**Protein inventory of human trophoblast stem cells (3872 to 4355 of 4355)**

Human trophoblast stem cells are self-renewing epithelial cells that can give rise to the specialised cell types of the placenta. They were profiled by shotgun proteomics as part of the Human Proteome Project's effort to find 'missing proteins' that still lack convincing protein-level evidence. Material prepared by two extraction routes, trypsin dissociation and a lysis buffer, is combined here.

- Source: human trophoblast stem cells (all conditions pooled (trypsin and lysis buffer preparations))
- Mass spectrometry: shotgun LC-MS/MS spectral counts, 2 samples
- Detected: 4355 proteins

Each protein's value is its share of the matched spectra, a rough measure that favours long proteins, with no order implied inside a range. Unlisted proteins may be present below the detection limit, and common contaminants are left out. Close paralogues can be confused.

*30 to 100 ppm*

| symbol | name |
| --- | --- |
| AASS | Alpha-aminoadipic semialdehyde synthase, mitochondrial |
| ABAT | 4-aminobutyrate aminotransferase, mitochondrial |
| ABCB8 | Mitochondrial potassium channel ATP-binding subunit |
| ACBD5 | Acyl-CoA-binding domain-containing protein 5 |
| ACYP1 | Acylphosphatase-1 |
| ADRM1 | Proteasomal ubiquitin receptor ADRM1 |
| AFF4 | AF4/FMR2 family member 4 |
| ALG3 | Dol-P-Man:Man(5)GlcNAc(2)-PP-Dol alpha-1,3-mannosyltransferase |
| APOO | MICOS complex subunit MIC26 |
| ARHGAP32 | Rho GTPase-activating protein 32 |
| ARHGAP35 | Rho GTPase-activating protein 35 |
| ARL15 | ADP-ribosylation factor-like protein 15 |
| ARMC8 | Armadillo repeat-containing protein 8 |
| ARMC9 | LisH domain-containing protein ARMC9 |
| ATP11A | Phospholipid-transporting ATPase IH |
| ATP6AP1 | V-type proton ATPase subunit S1 |
| BRD4 | Bromodomain-containing protein 4 |
| BUB1 | Mitotic checkpoint serine/threonine-protein kinase BUB1 |
| CCNE1 | G1/S-specific cyclin-E1 |
| CCS | Copper chaperone for superoxide dismutase |
| CDK17 | Cyclin-dependent kinase 17 |
| CENPF | Centromere protein F |
| CEP170 | Centrosomal protein of 170 kDa |
| CEP55 | Centrosomal protein of 55 kDa |
| CETN2 | Centrin-2 |
| CFAP298 | Cilia- and flagella-associated protein 298 |
| CKAP2 | Cytoskeleton-associated protein 2 |
| CMBL | Carboxymethylenebutenolidase homolog |
| CNOT11 | CCR4-NOT transcription complex subunit 11 |
| COA4 | Cytochrome c oxidase assembly factor 4 homolog, mitochondrial |
| CUTC | Copper homeostasis protein cutC homolog |
| DCAKD | Dephospho-CoA kinase domain-containing protein |
| DDB2 | DNA damage-binding protein 2 |
| DDX52 | Probable ATP-dependent RNA helicase DDX52 |
| DDX54 | ATP-dependent RNA helicase DDX54 |
| DGKA | Diacylglycerol kinase alpha |
| DHTKD1 | 2-oxoadipate dehydrogenase complex component E1 |
| DHX8 | ATP-dependent RNA helicase DHX8 |
| DIAPH2 | Protein diaphanous homolog 2 |
| DMXL1 | DmX-like protein 1 |
| DNAAF2 | Protein kintoun |
| DNAJB12 | DnaJ homolog subfamily B member 12 |
| DNMT3A | DNA (cytosine-5)-methyltransferase 3A |
| DR1 | Protein Dr1 |
| EED | Polycomb protein EED |
| EGLN1 | Egl nine homolog 1 |
| EHBP1L1 | EH domain-binding protein 1-like protein 1 |
| EMC10 | ER membrane protein complex subunit 10 |
| ENY2 | Transcription and mRNA export factor ENY2 |
| EXOSC8 | Exosome complex component RRP43 |
| FLAD1 | FAD synthase |
| FOCAD | Focadhesin |
| FUCA1 | Tissue alpha-L-fucosidase |
| FYTTD1 | UAP56-interacting factor |
| GATB | Glutamyl-tRNA(Gln) amidotransferase subunit B, mitochondrial |
| GCFC2 | Intron Large complex component GCFC2 |
| GDAP2 | Ganglioside-induced differentiation-associated protein 2 |
| GNPAT | Dihydroxyacetone phosphate acyltransferase |
| GTF2A1 | Transcription initiation factor IIA subunit 1 |
| GTF2E2 | Transcription initiation factor IIE subunit beta |
| GTF3C2 | General transcription factor 3C polypeptide 2 |
| H2BC4 | Histone H2B type 1-C/E/F/G/I |
| HACL1 | 2-hydroxyacyl-CoA lyase 1 |
| HMCES | Abasic site processing protein HMCES |
| HPDL | 4-hydroxyphenylpyruvate dioxygenase-like protein |
| HSD17B7 | 3-keto-steroid reductase/17-beta-hydroxysteroid dehydrogenase 7 |
| IL18 | Interleukin-18 |
| KDM3B | Lysine-specific demethylase 3B |
| KDM5C | Lysine-specific demethylase 5C |
| LCLAT1 | Lysocardiolipin acyltransferase 1 |
| LDAH | Lipid droplet-associated hydrolase |
| LDLR | Low-density lipoprotein receptor |
| MAPK13 | Mitogen-activated protein kinase 13 |
| MCM3AP | Germinal-center associated nuclear protein |
| METTL26 | Methyltransferase-like 26 |
| MICU1 | Calcium uptake protein 1, mitochondrial |
| MIEN1 | Migration and invasion enhancer 1 |
| MIOS | GATOR2 complex protein MIOS |
| MISP | Mitotic interactor and substrate of PLK1 |
| MRPL13 | Large ribosomal subunit protein uL13m |
| MRPL40 | Large ribosomal subunit protein mL40 |
| MRPS18A | Large ribosomal subunit protein mL66 |
| MSTO1 | Protein misato homolog 1 |
| MTMR9 | Myotubularin-related protein 9 |
| NAXD | ATP-dependent (S)-NAD(P)H-hydrate dehydratase |
| NDUFAF2 | NADH dehydrogenase [ubiquinone] 1 alpha subcomplex assembly factor 2 |
| NDUFS5 | NADH dehydrogenase [ubiquinone] iron-sulfur protein 5 |
| NHSL3 | NHS-like protein 3 |
| NIPSNAP3A | Protein NipSnap homolog 3A |
| NMES1 | Normal mucosa of esophagus-specific gene 1 protein |
| NOA1 | Nitric oxide-associated protein 1 |
| NOL10 | Nucleolar protein 10 |
| NR2F2 | COUP transcription factor 2 |
| NSA2 | Ribosome biogenesis protein NSA2 homolog |
| NUBP2 | Cytosolic Fe-S cluster assembly factor NUBP2 |
| NUDT16/NUDT16L1 | U8 snoRNA-decapping enzyme |
| NUF2 | Kinetochore protein Nuf2 |
| PHAX | Phosphorylated adapter RNA export protein |
| PHF6 | PHD finger protein 6 |
| PHKB | Phosphorylase b kinase regulatory subunit beta |
| PHKG2 | Phosphorylase b kinase gamma catalytic chain, liver/testis isoform |
| PHLDB1 | Pleckstrin homology-like domain family B member 1 |
| PISD | Phosphatidylserine decarboxylase proenzyme, mitochondrial |
| PLA2G15 | Lysosomal phospholipase A and acyltransferase |
| PLIN4 | Perilipin-4 |
| PLK1 | Serine/threonine-protein kinase PLK1 |
| POLR2D | DNA-directed RNA polymerase II subunit RPB4 |
| POLR2H | DNA-directed RNA polymerases I, II, and III subunit RPABC3 |
| PPM1H | Protein phosphatase 1H |
| PRKCZ | Protein kinase C zeta type |
| PTPN6 | Tyrosine-protein phosphatase non-receptor type 6 |
| PYCR2 | Pyrroline-5-carboxylate reductase 2 |
| PYGO2 | Pygopus homolog 2 |
| RABEP2 | Rab GTPase-binding effector protein 2 |
| RALGAPA2 | Ral GTPase-activating protein subunit alpha-2 |
| RB1 | Retinoblastoma-associated protein |
| RBM42 | RNA-binding protein 42 |
| RMND1 | Required for meiotic nuclear division protein 1 homolog |
| RNASEL | 2-5A-dependent ribonuclease |
| RNF2 | E3 ubiquitin-protein ligase RING2 |
| RNF214 | RING finger protein 214 |
| RSL24D1 | Probable ribosome biogenesis protein RLP24 |
| SAP30BP | SAP30-binding protein |
| SBF1 | Myotubularin-related protein 5 |
| SCRN2 | Secernin-2 |
| SDAD1 | Protein SDA1 homolog |
| SDE2 | Splicing regulator SDE2 |
| SEC24D | Protein transport protein Sec24D |
| SEPHS2 | Selenide, water dikinase 2 |
| SETD7 | Histone-lysine N-methyltransferase SETD7 |
| SGTB | Small glutamine-rich tetratricopeptide repeat-containing protein beta |
| SLC29A1 | Equilibrative nucleoside transporter 1 |
| SRR | Serine racemase |
| SRSF8 | Serine/arginine-rich splicing factor 8 |
| STEEP1 | STING ER exit protein |
| TAMM41 | Phosphatidate cytidylyltransferase, mitochondrial |
| TAX1BP1 | Tax1-binding protein 1 |
| TMEM245 | Transmembrane protein 245 |
| TMX4 | Thioredoxin-related transmembrane protein 4 |
| TOMM6 | Mitochondrial import receptor subunit TOM6 homolog |
| TOR1A | Torsin-1A |
| TSC1 | Hamartin |
| TUSC3 | Dolichyl-diphosphooligosaccharide--protein glycosyltransferase subunit TUSC3 |
| UBE2D1 | Ubiquitin-conjugating enzyme E2 D1 |
| UBE2F | NEDD8-conjugating enzyme UBE2F |
| VAMP7 | Vesicle-associated membrane protein 7 |
| WASHC1/WASH4P/WASH3P | WASH complex subunit 1 |
| WDR55 | WD repeat-containing protein 55 |
| ZC3H4 | Zinc finger CCCH domain-containing protein 4 |
| ZC3HAV1L | Zinc finger CCCH-type antiviral protein 1-like |
| ZDHHC13 | Palmitoyltransferase ZDHHC13 |

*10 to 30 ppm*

| gene name | protein |
| --- | --- |
| AAMDC | Mth938 domain-containing protein |
| AAR2 | Protein AAR2 homolog |
| ACAD8 | Isobutyryl-CoA dehydrogenase, mitochondrial |
| ADAM9 | Disintegrin and metalloproteinase domain-containing protein 9 |
| AGTRAP | Type-1 angiotensin II receptor-associated protein |
| ALDH1B1 | Aldehyde dehydrogenase X, mitochondrial |
| ALG1 | Chitobiosyldiphosphodolichol beta-mannosyltransferase |
| ALG5 | Dolichyl-phosphate beta-glucosyltransferase |
| ALG9 | Alpha-1,2-mannosyltransferase ALG9 |
| ALKBH5 | RNA demethylase ALKBH5 |
| AMDHD2 | N-acetylglucosamine-6-phosphate deacetylase |
| ANAPC13 | Anaphase-promoting complex subunit 13 |
| ANAPC2 | Anaphase-promoting complex subunit 2 |
| ANKRD46 | Ankyrin repeat domain-containing protein 46 |
| AQR | RNA helicase aquarius |
| ARFGEF3 | Brefeldin A-inhibited guanine nucleotide-exchange protein 3 |
| ARGLU1 | Arginine and glutamate-rich protein 1 |
| ARHGAP12 | Rho GTPase-activating protein 12 |
| ARMCX3 | Armadillo repeat-containing X-linked protein 3 |
| ARNT | Aryl hydrocarbon receptor nuclear translocator |
| ATE1 | Arginyl-tRNA--protein transferase 1 |
| ATP5ME | ATP synthase F(0) complex subunit e, mitochondrial |
| ATP5MF | ATP synthase F(0) complex subunit f, mitochondrial |
| ATP7B | Copper-transporting ATPase 2 |
| AVL9 | Late secretory pathway protein AVL9 homolog |
| BAK1 | Bcl-2 homologous antagonist/killer |
| BAZ2A | Bromodomain adjacent to zinc finger domain protein 2A |
| BCAM | Basal cell adhesion molecule |
| BCAP29 | B-cell receptor-associated protein 29 |
| BCKDHB | 2-oxoisovalerate dehydrogenase subunit beta, mitochondrial |
| BLVRA | Biliverdin reductase A |
| BNIP3L | BCL2/adenovirus E1B 19 kDa protein-interacting protein 3-like |
| BORCS6 | BLOC-1-related complex subunit 6 |
| BPNT2 | Golgi-resident adenosine 3',5'-bisphosphate 3'-phosphatase |
| BPTF | Nucleosome-remodeling factor subunit BPTF |
| BRAT1 | Integrator complex assembly factor BRAT1 |
| BROX | BRO1 domain-containing protein BROX |
| C19orf25 | UPF0449 protein C19orf25 |
| CAP2 | Adenylyl cyclase-associated protein 2 |
| CAPN7 | Calpain-7 |
| CCDC134 | Coiled-coil domain-containing protein 134 |
| CCNY | Cyclin-Y |
| CD74 | HLA class II histocompatibility antigen gamma chain |
| CDK4 | Cyclin-dependent kinase 4 |
| CDKAL1 | Threonylcarbamoyladenosine tRNA methylthiotransferase |
| CDYL | Chromodomain Y-like protein |
| CEBPB | CCAAT/enhancer-binding protein beta |
| CGGBP1 | CGG triplet repeat-binding protein 1 |
| CHAF1A | Chromatin assembly factor 1 subunit A |
| CHAF1B | Chromatin assembly factor 1 subunit B |
| CHEK1 | Serine/threonine-protein kinase Chk1 |
| CHMP1A | Charged multivesicular body protein 1a |
| CIAO2A | Cytosolic iron-sulfur assembly component 2A |
| CINP | Cyclin-dependent kinase 2-interacting protein |
| CNOT10 | CCR4-NOT transcription complex subunit 10 |
| CNOT2 | CCR4-NOT transcription complex subunit 2 |
| COA6 | Cytochrome c oxidase assembly factor 6 homolog |
| COG5 | Conserved oligomeric Golgi complex subunit 5 |
| COG6 | Conserved oligomeric Golgi complex subunit 6 |
| COX6C | Cytochrome c oxidase subunit 6C |
| COX8A | Cytochrome c oxidase subunit 8A, mitochondrial |
| CPNE8 | Copine-8 |
| CRIP2 | Cysteine-rich protein 2 |
| CROCC | Rootletin |
| CTBS | Di-N-acetylchitobiase |
| CTCF | Transcriptional repressor CTCF |
| CTSA | Lysosomal protective protein |
| CXorf38 | Uncharacterized protein CXorf38 |
| CYP19A1 | Aromatase |
| CYTH3/CYTH1/CYTH2 | Cytohesin-3 |
| DCAF1 | DDB1- and CUL4-associated factor 1 |
| DCAF8 | DDB1- and CUL4-associated factor 8 |
| DDA1 | DET1- and DDB1-associated protein 1 |
| DDT | D-dopachrome decarboxylase |
| DDX50 | ATP-dependent RNA helicase DDX50 |
| DHFR | Dihydrofolate reductase |
| DHX37 | Probable ATP-dependent RNA helicase DHX37 |
| DHX40 | Probable ATP-dependent RNA helicase DHX40 |
| DMAP1 | DNA methyltransferase 1-associated protein 1 |
| DNAJC17 | DnaJ homolog subfamily C member 17 |
| DNAJC19 | Mitochondrial import inner membrane translocase subunit TIM14 |
| DNPH1 | 5-hydroxymethyl-dUMP N-hydrolase |
| DOHH | Deoxyhypusine hydroxylase |
| DOP1B | Protein DOP1B |
| DPM3 | Dolichol-phosphate mannosyltransferase subunit 3 |
| DRAP1 | Dr1-associated corepressor |
| EDEM3 | ER degradation-enhancing alpha-mannosidase-like protein 3 |
| EHMT2 | Histone-lysine N-methyltransferase EHMT2 |
| ELF1 | ETS-related transcription factor Elf-1 |
| EPHA1 | Ephrin type-A receptor 1 |
| ERCC5 | DNA excision repair protein ERCC-5 |
| ERG28 | Ergosterol biosynthetic protein 28 homolog |
| ERVK3-1 | Endogenous retrovirus group K3 member 1 |
| ESPN | Espin |
| ETFDH | Electron transfer flavoprotein-ubiquinone oxidoreductase, mitochondrial |
| EXD2 | Exonuclease 3'-5' domain-containing protein 2 |
| EXOSC1 | Exosome complex component CSL4 |
| EXOSC5 | Exosome complex component RRP46 |
| FADS3 | Fatty acid desaturase 3 |
| FAM162A | Protein FAM162A |
| FAR1 | Fatty acyl-CoA reductase 1 |
| FCHSD1 | F-BAR and double SH3 domains protein 1 |
| FKBP10 | Peptidyl-prolyl cis-trans isomerase FKBP10 |
| FRYL | Protein furry homolog-like |
| FYB1 | FYN-binding protein 1 |
| GALNT3 | Polypeptide N-acetylgalactosaminyltransferase 3 |
| GDAP1 | Ganglioside-induced differentiation-associated protein 1 |
| GEMIN6 | Gem-associated protein 6 |
| GGA3 | ADP-ribosylation factor-binding protein GGA3 |
| GGPS1 | Geranylgeranyl pyrophosphate synthase |
| GINS2 | DNA replication complex GINS protein PSF2 |
| GLMN | Glomulin |
| GMPR2 | GMP reductase 2 |
| GNG5 | Guanine nucleotide-binding protein G(I)/G(S)/G(O) subunit gamma-5 |
| GON7 | EKC/KEOPS complex subunit GON7 |
| GPR107 | Protein GPR107 |
| GRAMD2B | GRAM domain-containing protein 2B |
| GSTM2 | Glutathione S-transferase Mu 2 |
| GTF2H1 | General transcription factor IIH subunit 1 |
| GTPBP1 | GTP-binding protein 1 |
| GTSF1 | Gametocyte-specific factor 1 |
| GUK1 | Guanylate kinase |
| GXYLT1 | Glucoside xylosyltransferase 1 |
| HACE1 | E3 ubiquitin-protein ligase HACE1 |
| HAUS2 | HAUS augmin-like complex subunit 2 |
| HAX1 | HCLS1-associated protein X-1 |
| HELLS | Lymphoid-specific helicase |
| HINT3 | Adenosine 5'-monophosphoramidase HINT3 |
| HMG20A | High mobility group protein 20A |
| HPF1 | Histone PARylation factor 1 |
| HSPA13 | Heat shock 70 kDa protein 13 |
| IBTK | Inhibitor of Bruton tyrosine kinase |
| IDS | Iduronate 2-sulfatase |
| INPP5B | Type II inositol 1,4,5-trisphosphate 5-phosphatase |
| INSR | Insulin receptor |
| INTS1 | Integrator complex subunit 1 |
| INTS6 | Integrator complex subunit 6 |
| IP6K1 | Inositol hexakisphosphate kinase 1 |
| IRF2BP1 | Interferon regulatory factor 2-binding protein 1 |
| IRS1 | Insulin receptor substrate 1 |
| ISOC2 | Isochorismatase domain-containing protein 2 |
| KIF15 | Kinesin-like protein KIF15 |
| KIF22 | Kinesin-like protein KIF22 |
| KIF3B | Kinesin-like protein KIF3B |
| KIN | DNA/RNA-binding protein KIN17 |
| LAMTOR2 | Ragulator complex protein LAMTOR2 |
| LANCL2 | LanC-like protein 2 |
| LDLRAP1 | Low density lipoprotein receptor adapter protein 1 |
| LIPA | Lysosomal acid lipase/cholesteryl ester hydrolase |
| LRCH4 | Leucine-rich repeat and calponin homology domain-containing protein 4 |
| LSM5 | U6 snRNA-associated Sm-like protein LSm5 |
| LZTFL1 | Leucine zipper transcription factor-like protein 1 |
| MAD2L1 | Mitotic spindle assembly checkpoint protein MAD2A |
| MAEA | E3 ubiquitin-protein transferase MAEA |
| MAIP1 | m-AAA protease-interacting protein 1, mitochondrial |
| MAP4K3 | Mitogen-activated protein kinase kinase kinase kinase 3 |
| MARS2 | Methionine--tRNA ligase, mitochondrial |
| MAST2 | Microtubule-associated serine/threonine-protein kinase 2 |
| MED16 | Mediator of RNA polymerase II transcription subunit 16 |
| MED21 | Mediator of RNA polymerase II transcription subunit 21 |
| MED29 | Mediator of RNA polymerase II transcription subunit 29 |
| MED30 | Mediator of RNA polymerase II transcription subunit 30 |
| MFN1 | Mitofusin-1 |
| MICOS13 | MICOS complex subunit MIC13 |
| MICU2 | Calcium uptake protein 2, mitochondrial |
| MIDEAS | Mitotic deacetylase-associated SANT domain protein |
| MIF4GD | MIF4G domain-containing protein |
| MKNK1 | MAP kinase-interacting serine/threonine-protein kinase 1 |
| MKRN2 | E3 ubiquitin-protein ligase makorin-2 |
| MOSPD2 | Motile sperm domain-containing protein 2 |
| MPP1 | 55 kDa erythrocyte membrane protein |
| MROH1 | Maestro heat-like repeat-containing protein family member 1 |
| MRPL28 | Large ribosomal subunit protein bL28m |
| MRPL33 | Large ribosomal subunit protein bL33m |
| MRPL48 | Large ribosomal subunit protein mL48 |
| MRPL54 | Large ribosomal subunit protein mL54 |
| MRPS24 | Small ribosomal subunit protein uS3m |
| MTA1 | Metastasis-associated protein MTA1 |
| MTFP1 | Mitochondrial fission process protein 1 |
| MTIF2 | Translation initiation factor IF-2, mitochondrial |
| MTM1 | Myotubularin |
| MTMR1 | Phosphatidylinositol-3-phosphate phosphatase MTMR1 |
| MYL6B | Myosin light chain 6B |
| NANP | N-acylneuraminate-9-phosphatase |
| NCAPD3 | Condensin-2 complex subunit D3 |
| NCBP2 | Nuclear cap-binding protein subunit 2 |
| NDEL1 | Nuclear distribution protein nudE-like 1 |
| NDUFA6 | NADH dehydrogenase [ubiquinone] 1 alpha subcomplex subunit 6 |
| NDUFA7 | NADH dehydrogenase [ubiquinone] 1 alpha subcomplex subunit 7 |
| NDUFAF7 | Protein arginine methyltransferase NDUFAF7, mitochondrial |
| NEBL | Nebulette |
| NFAT5 | Nuclear factor of activated T-cells 5 |
| NFATC2IP | NFATC2-interacting protein |
| NFXL1 | NF-X1-type zinc finger protein NFXL1 |
| NIP7 | 60S ribosome subunit biogenesis protein NIP7 homolog |
| NMRAL1 | NmrA-like family domain-containing protein 1 |
| NOL9 | Polynucleotide 5'-hydroxyl-kinase NOL9 |
| NOP9 | Nucleolar protein 9 |
| NSRP1 | Nuclear speckle splicing regulatory protein 1 |
| NT5C3A | Cytosolic 5'-nucleotidase 3A |
| NTAN1 | Protein N-terminal asparagine amidohydrolase |
| NUFIP1 | FMR1-interacting protein NUFIP1 |
| OSGEP | tRNA N6-adenosine threonylcarbamoyltransferase |
| PARG | Poly(ADP-ribose) glycohydrolase |
| PAXBP1 | PAX3- and PAX7-binding protein 1 |
| PCCA | Propionyl-CoA carboxylase alpha chain, mitochondrial |
| PCID2 | PCI domain-containing protein 2 |
| PEX13 | Peroxisomal membrane protein PEX13 |
| PEX5 | Peroxisomal targeting signal 1 receptor |
| PGGT1B | Geranylgeranyl transferase type-1 subunit beta |
| PINX1 | PIN2/TERF1-interacting telomerase inhibitor 1 |
| PLA2G4A | Cytosolic phospholipase A2 |
| PLAAT3 | Phospholipase A and acyltransferase 3 |
| PLEK2 | Pleckstrin-2 |
| PLGRKT | Plasminogen receptor (KT) |
| POGZ | Pogo transposable element with ZNF domain |
| POLA1 | DNA polymerase alpha catalytic subunit |
| POLR1E | DNA-directed RNA polymerase I subunit RPA49 |
| POLR2E | DNA-directed RNA polymerases I, II, and III subunit RPABC1 |
| POLR2J | DNA-directed RNA polymerase II subunit RPB11-a |
| POLR2L | DNA-directed RNA polymerases I, II, and III subunit RPABC5 |
| POLR2M | DNA-directed RNA polymerase II subunit GRINL1A |
| POM121C | Nuclear envelope pore membrane protein POM 121C |
| PPOX | Protoporphyrinogen oxidase |
| PPP1R11 | E3 ubiquitin-protein ligase PPP1R11 |
| PPP6C | Serine/threonine-protein phosphatase 6 catalytic subunit |
| PRMT7 | Protein arginine N-methyltransferase 7 |
| PRMT9 | Protein arginine N-methyltransferase 9 |
| PRORP | Mitochondrial ribonuclease P catalytic subunit |
| PSMG4 | Proteasome assembly chaperone 4 |
| PSPH | Phosphoserine phosphatase |
| PTPRE | Receptor-type tyrosine-protein phosphatase epsilon |
| PTTG1IP | Pituitary tumor-transforming gene 1 protein-interacting protein |
| PVR | Poliovirus receptor |
| QSOX2 | Sulfhydryl oxidase 2 |
| RAB20 | Ras-related protein Rab-20 |
| RAB34 | Ras-related protein Rab-34 |
| RABGGTB | Geranylgeranyl transferase type-2 subunit beta |
| RABL6 | Rab-like protein 6 |
| RAD51AP1 | RAD51-associated protein 1 |
| RAP2C | Ras-related protein Rap-2c |
| RBBP5 | Retinoblastoma-binding protein 5 |
| RBM24/RBM38 | RNA-binding protein 24 |
| RBMS2 | RNA-binding motif, single-stranded-interacting protein 2 |
| RBPJ | Recombining binding protein suppressor of hairless |
| RCC1L | RCC1-like G exchanging factor-like protein |
| REEP1 | Receptor expression-enhancing protein 1 |
| RETREG3 | Reticulophagy regulator 3 |
| RGPD3 | RanBP2-like and GRIP domain-containing protein 3 |
| RIC1 | Guanine nucleotide exchange factor subunit RIC1 |
| RICTOR | Rapamycin-insensitive companion of mTOR |
| RIOK1 | Serine/threonine-protein kinase RIO1 |
| RNF126 | E3 ubiquitin-protein ligase RNF126 |
| RNF31 | E3 ubiquitin-protein ligase RNF31 |
| RPS26 | Small ribosomal subunit protein eS26 |
| RRAGA | Ras-related GTP-binding protein A |
| RRP15 | RRP15-like protein |
| RRP9 | U3 small nucleolar RNA-interacting protein 2 |
| RWDD4 | RWD domain-containing protein 4 |
| RXRA | Retinoic acid receptor RXR-alpha |
| SCAF1 | Splicing factor, arginine/serine-rich 19 |
| SCAPER | S phase cyclin A-associated protein in the endoplasmic reticulum |
| SCCPDH | Saccharopine dehydrogenase-like oxidoreductase |
| SEC14L1 | SEC14-like protein 1 |
| SELENOH | Selenoprotein H |
| SEMA4C | Semaphorin-4C |
| SEMA6A | Semaphorin-6A |
| SFSWAP | Splicing factor, suppressor of white-apricot homolog |
| SH3BGRL | Adapter SH3BGRL |
| SHOC2 | Leucine-rich repeat protein SHOC-2 |
| SKA3 | Spindle and kinetochore-associated protein 3 |
| SLC17A5 | Sialin |
| SLC1A4 | Neutral amino acid transporter A |
| SLC35F6 | Solute carrier family 35 member F6 |
| SLC38A2 | Sodium-coupled neutral amino acid symporter 2 |
| SLC39A14 | Metal cation symporter ZIP14 |
| SLC6A6 | Sodium- and chloride-dependent taurine transporter |
| SLX9 | Ribosome biogenesis protein SLX9 homolog |
| SMARCAD1 | SWI/SNF-related matrix-associated actin-dependent regulator of chromatin subfamily A containing DEAD/H box 1 |
| SMNDC1 | Survival of motor neuron-related-splicing factor 30 |
| SOX13 | Transcription factor SOX-13 |
| SPAG5 | Sperm-associated antigen 5 |
| SPATS2L | SPATS2-like protein |
| SPR | Sepiapterin reductase |
| SRFBP1 | Serum response factor-binding protein 1 |
| SSNA1 | Microtubule nucleation factor SSNA1 |
| STAG1 | Cohesin subunit SA-1 |
| STX16 | Syntaxin-16 |
| SUGP2 | SURP and G-patch domain-containing protein 2 |
| SUMO2 | Small ubiquitin-related modifier 2 |
| SUSD2 | Sushi domain-containing protein 2 |
| SYT7 | Synaptotagmin-7 |
| TAF12 | Transcription initiation factor TFIID subunit 12 |
| TAP2 | Antigen peptide transporter 2 |
| TBC1D2 | TBC1 domain family member 2A |
| TBC1D8B | TBC1 domain family member 8B |
| TBCK | TBC domain-containing protein kinase-like protein |
| TEX30 | Testis-expressed protein 30 |
| TIAM1 | Rho guanine nucleotide exchange factor TIAM1 |
| TIMM29 | Mitochondrial import inner membrane translocase subunit Tim29 |
| TIMM8B | Mitochondrial import inner membrane translocase subunit Tim8 B |
| TMED3 | Transmembrane emp24 domain-containing protein 3 |
| TMEM33 | Transmembrane protein 33 |
| TMEM63A | Mechanosensitive cation channel TMEM63A |
| TPK1 | Thiamine pyrophosphokinase 1 |
| TRNT1 | CCA tRNA nucleotidyltransferase 1, mitochondrial |
| TSC2 | Tuberin |
| TSC22D4 | TSC22 domain family protein 4 |
| TSEN34 | tRNA-splicing endonuclease subunit Sen34 |
| TSSC4 | U5 small nuclear ribonucleoprotein TSSC4 |
| TTN | Titin |
| TUT7 | Terminal uridylyltransferase 7 |
| UBE2R2 | Ubiquitin-conjugating enzyme E2 R2 |
| UBL7 | Ubiquitin-like protein 7 |
| UBR2 | E3 ubiquitin-protein ligase UBR2 |
| UQCC2 | Ubiquinol-cytochrome c reductase complex assembly factor 2 |
| VMP1 | Vacuole membrane protein 1 |
| VPS11 | Vacuolar protein sorting-associated protein 11 homolog |
| VPS26C | Vacuolar protein sorting-associated protein 26C |
| VRK3 | Serine/threonine-protein kinase VRK3 |
| WAC | WW domain-containing adapter protein with coiled-coil |
| WASH6P | WAS protein family homolog 6 |
| WASHC3 | WASH complex subunit 3 |
| WBP2 | WW domain-binding protein 2 |
| WDR7 | WD repeat-containing protein 7 |
| WIPF2 | WAS/WASL-interacting protein family member 2 |
| XIAP | E3 ubiquitin-protein ligase XIAP |
| XPNPEP3 | Xaa-Pro aminopeptidase 3 |
| XPO6 | Exportin-6 |
| YTHDF1 | YTH domain-containing family protein 1 |
| ZC2HC1A | Zinc finger C2HC domain-containing protein 1A |
| ZNF330 | Zinc finger protein 330 |
| ZNF598 | E3 ubiquitin-protein ligase ZNF598 |